# Protein content of mouse primary alveolar-like macrophages across LPS and deacetylase inhibitor conditions (rows 1–290 of 4072)

Primary mouse alveolar-like macrophages were cultured and either left unstimulated or activated with bacterial lipopolysaccharide (LPS), with or without lysine deacetylase (KDAC) inhibitors. KDACs remove acetyl groups from histones and other proteins and help control inflammatory gene expression, so their inhibitors dampen macrophage inflammatory responses. Proteins were measured by data-independent label-free mass spectrometry, with all conditions pooled here to describe the cells' overall protein content.

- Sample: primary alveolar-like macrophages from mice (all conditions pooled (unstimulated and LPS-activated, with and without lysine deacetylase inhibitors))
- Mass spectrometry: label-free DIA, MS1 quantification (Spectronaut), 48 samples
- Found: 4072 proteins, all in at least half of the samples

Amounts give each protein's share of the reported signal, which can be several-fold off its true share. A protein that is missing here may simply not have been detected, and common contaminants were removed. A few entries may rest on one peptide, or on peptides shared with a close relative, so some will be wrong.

Gene,Protein id,Amount (%)
Actg1,P63260,3.5
H2bc12,Q8CGP1,2.5
H2ac4/H2ac6/H2ac7/…,C0HKE1,2.3
Vim,P20152,1.5
Gapdh,P16858,1.5
Dbi,P31786,1.3
Eef1a1,P10126,1.2
Txn,P10639,1
Aldoa,P05064,0.77
Hsp90ab1,P11499,0.77
Lcp1,Q61233,0.76
Ppia,P17742,0.68
H1-3,P43277,0.66
Phgdh,Q61753,0.66
Anxa2,P07356,0.64
Atp5f1b,P56480,0.61
Tagln2,Q9WVA4,0.6
Tuba1a,P68369,0.59
Prdx1,P35700,0.58
Myh9,Q8VDD5,0.57
Eef1d,P57776,0.54
Pdia3,P27773,0.53
Pkm,P52480,0.52
Atp5f1a,Q03265,0.49
Hspa8,P63017,0.43
Fabp5,Q05816,0.42
H3c2,P84228,0.41
Rpsa,P14206,0.4
H1-4,P43274,0.39
H4c1,P62806,0.39
H2bc18,Q64525,0.39
Nme2,Q01768,0.37
Rpl6,P47911,0.36
Capg,P24452,0.36
Eno1,P17182,0.35
Hnrnpa1,P49312,0.35
Cfl1,P18760,0.34
Hspa9,P38647,0.33
Lgals1,P16045,0.33
Tubb4b,P68372,0.32
Hspe1,Q64433,0.31
Tpi1,P17751,0.31
Tkt,P40142,0.31
Cotl1,Q9CQI6,0.3
Srsf3,P84104,0.3
Pgam1,Q9DBJ1,0.3
Rps20,P60867,0.29
Myl12b,Q3THE2,0.29
Tpm3,P21107,0.28
H1-5,P43276,0.27
Ldha,P06151,0.27
Hspa5,P20029,0.27
Rpl7,P14148,0.27
Prdx5,P99029,0.26
Tubb5,P99024,0.26
Eif4a1,P60843,0.25
Rpl13,P47963,0.25
Syncrip,Q7TMK9,0.25
Eef2,P58252,0.25
P4hb,P09103,0.24
Ezr,P26040,0.24
Hsp90b1,P08113,0.24
Mdh2,P08249,0.24
Ncl,P09405,0.23
Hnrnpa2b1,O88569,0.23
Lmna,P48678,0.23
Ywhah,P68510,0.23
Erp29,P57759,0.23
Ctsd,P18242,0.23
Map3k19,E9Q3S4,0.23
Ran,P62827,0.22
Capza1,P47753,0.22
Pgk1,P09411,0.22
Anxa4,P97429,0.22
S100a10,P08207,0.21
Hspd1,P63038,0.21
Rps2,P25444,0.21
Hnrnpk,P61979,0.2
Tln1,P26039,0.2
Fau,P62862,0.2
Vdac1,Q60932,0.2
Pgd,Q9DCD0,0.2
Pcbp2,Q61990,0.2
Lyz2,P08905,0.19
Hnrnpc,Q9Z204,0.19
Pcbp1,P60335,0.19
Eef1b,O70251,0.19
H2ac20,Q64523,0.19
Rac1,P63001,0.19
Hcls1,P49710,0.18
Pabpc1,P29341,0.18
Rpl7a,P12970,0.18
Tbca,P48428,0.18
Phb1,P67778,0.18
Rps16,P14131,0.18
Ywhaz,P63101,0.18
Rpl18,P35980,0.17
Pfn1,P62962,0.17
Hint1,P70349,0.16
Srsf1,Q6PDM2,0.16
Emilin1,Q99K41,0.16
Rps19,Q9CZX8,0.16
Ostf1,Q62422,0.16
Rps12,P63323,0.16
Vdac2,Q60930,0.16
Esd,Q9R0P3,0.16
Rps3,P62908,0.15
Rpl5,P47962,0.15
Etfb,Q9DCW4,0.15
Ddx5,Q61656,0.14
Fcer1g,P20491,0.14
Cltc,Q68FD5,0.14
Rpl10,Q6ZWV3,0.14
Sfpq,Q8VIJ6,0.14
Snd1,Q78PY7,0.14
Mdh1,P14152,0.14
Hnrnpl,Q8R081,0.14
Cct8,P42932,0.13
Gsto1,O09131,0.13
Tubb4a,Q9D6F9,0.13
Mtpn,P62774,0.13
Rpl27,P61358,0.13
H1-2,P15864,0.13
Uba52,P62984,0.13
Atp5pd,Q9DCX2,0.13
Rpl4,Q9D8E6,0.13
Rpl3,P27659,0.13
Phb2,O35129,0.13
Ca4,Q64444,0.13
Gsn,P13020,0.12
Tmod3,Q9JHJ0,0.12
Rpl14,Q9CR57,0.12
Lmnb1,P14733,0.12
Rpl22,P67984,0.12
Rpl27a,P14115,0.12
Dab2,P98078,0.12
Aldh2,P47738,0.12
G3bp1,P97855,0.12
Taldo1,Q93092,0.12
Hmgb1,P63158,0.12
Ptges3,Q9R0Q7,0.12
Cct3,P80318,0.12
Cndp2,Q9D1A2,0.12
Hnrnpab,Q99020,0.12
Rps3a,P97351,0.12
Hnrnpu,Q8VEK3,0.11
Etfa,Q99LC5,0.11
Uqcrc1,Q9CZ13,0.11
Lgals3,P16110,0.11
Cstb,Q62426,0.11
Khsrp,Q3U0V1,0.11
Wdr1,O88342,0.11
Rps25,P62852,0.11
Rpl10a,P53026,0.11
Cox5a,P12787,0.11
Ddx39b,Q9Z1N5,0.11
Fkbp2,P45878,0.11
H2az1/H2az2,P0C0S6,0.11
Pdia4,P08003,0.11
Anxa1,P10107,0.11
Psma5,Q9Z2U1,0.11
Hnrnpm,Q9D0E1,0.11
Abcb6,Q9DC29,0.11
Iqgap1,Q9JKF1,0.11
Snx5,Q9D8U8,0.11
Eef1g,Q9D8N0,0.11
Rps27,Q6ZWU9,0.11
Cap1,P40124,0.11
Atox1,O08997,0.11
Arpc5,Q9CPW4,0.1
Rpl23,P62830,0.1
Kpnb1,P70168,0.1
Lrrc59,Q922Q8,0.1
Rpl34,Q9D1R9,0.1
Cct6a,P80317,0.1
Rpl36a,P83882,0.1
Blvrb,Q923D2,0.1
Capzb,P47757,0.099
Gsr,P47791,0.099
Plec,Q9QXS1,0.098
Srsf7,Q8BL97,0.097
Alox5ap,P30355,0.097
Ctsc,P97821,0.097
Ccl6,P27784,0.096
Myl6,Q60605,0.096
Atp5po,Q9DB20,0.096
Actn4,P57780,0.095
Rps21,Q9CQR2,0.094
Anxa5,P48036,0.094
Atp6v1g1,Q9CR51,0.094
H2-D1,P01899,0.094
Gdi2,Q61598,0.094
Rps14,P62264,0.093
Sri,Q6P069,0.093
Rab7a,P51150,0.093
Mbnl1,Q9JKP5,0.092
Rpl31,P62900,0.092
Eif4b,Q8BGD9,0.092
Eif5a,P63242,0.092
Hmgb2,P30681,0.091
Prdx2,Q61171,0.09
Lasp1,Q61792,0.09
Stmn1,P54227,0.088
Rack1,P68040,0.088
Rpl17,Q9CPR4,0.088
Capza2,P47754,0.088
Srsf2,Q62093,0.087
Timm8a1,Q9WVA2,0.087
Prox1,P48437,0.087
Rpl12,P35979,0.086
Ppib,P24369,0.086
Hnrnpd,Q60668,0.085
Rps29,P62274,0.085
Cct7,P80313,0.085
Sarnp,Q9D1J3,0.084
Cdc42,P60766,0.084
Ak2,Q9WTP6,0.084
Prkcsh,O08795,0.083
Serpinb1a,Q9D154,0.082
Cct5,P80316,0.082
U2surp,Q6NV83,0.082
Hnrnph1,O35737,0.082
S100a4,P07091,0.081
Snrpd3,P62320,0.081
Ptpn6,P29351,0.08
Rbm14,Q8C2Q3,0.079
Rab11b,P46638,0.079
Arhgdia,Q99PT1,0.079
Rpl15,Q9CZM2,0.079
Glud1,P26443,0.078
Rpl24,Q8BP67,0.078
Vcp,Q01853,0.078
Coro1c,Q9WUM4,0.077
Anp32a,O35381,0.077
Hnrnpf,Q9Z2X1,0.077
Shmt2,Q9CZN7,0.077
Calr,P14211,0.076
Rdx,P26043,0.076
Stip1,Q60864,0.076
Mvp,Q9EQK5,0.076
Arhgdib,Q61599,0.076
Coro1a,O89053,0.075
Rps9,Q6ZWN5,0.075
Psmc4,P54775,0.075
Npm1,Q61937,0.075
Psma1,Q9R1P4,0.074
Ube2v1,Q9CZY3,0.074
Fasn,P19096,0.073
Srrm2,Q8BTI8,0.073
Cct2,P80314,0.073
Snrpb/Snrpn,P27048,0.072
Ptbp3,Q8BHD7,0.072
Rps4x,P62702,0.071
Grpel1,Q99LP6,0.071
Kpna2,P52293,0.07
Atp6v1a,P50516,0.07
Hspa4,Q61316,0.069
Rps13,P62301,0.069
Rpl23a,P62751,0.069
Psmc6,P62334,0.069
Flna,Q8BTM8,0.069
Septin9,Q80UG5,0.069
Msn,P26041,0.069
Hnrnpa3,Q8BG05,0.068
Cpne3,Q8BT60,0.068
Ywhag,P61982,0.068
Clic1,Q9Z1Q5,0.068
Pa2g4,P50580,0.068
Bin2,D3Z6Q9,0.068
Psap,Q61207,0.067
H1-0,P10922,0.067
Rps18,P62270,0.067
Prdx4,O08807,0.067
Nutf2,P61971,0.066
Glrx,Q9QUH0,0.066
Clta,O08585,0.066
Dlat,Q8BMF4,0.065
Dynlrb1,P62627,0.065
Srsf6,Q3TWW8,0.064
Pgls,Q9CQ60,0.064
Eif3i,Q9QZD9,0.063
Rpl8,P62918,0.063
Sumo2/Sumo3,P61957,0.063
Dpysl2,O08553,0.063
Gnb2,P62880,0.063
Atp6v1b2,P62814,0.063
Isg15,Q64339,0.063
Gars1,Q9CZD3,0.063
St13,Q99L47,0.063
Gmpr,Q9DCZ1,0.063

Cytoplasmic actin, core histones, vimentin and glycolytic enzymes such as Gapdh, Aldoa, Pkm, Eno1, Tpi1 and Ldha lead the list. Leukocyte cytoskeletal proteins (plastin-2, macrophage-capping protein, coactosin-like protein) sit near the top, as does fatty acid-binding protein 5, which is highly expressed in alveolar macrophages. Because conditions are pooled, proteins induced by LPS or by the inhibitors are averaged with their levels in resting cells.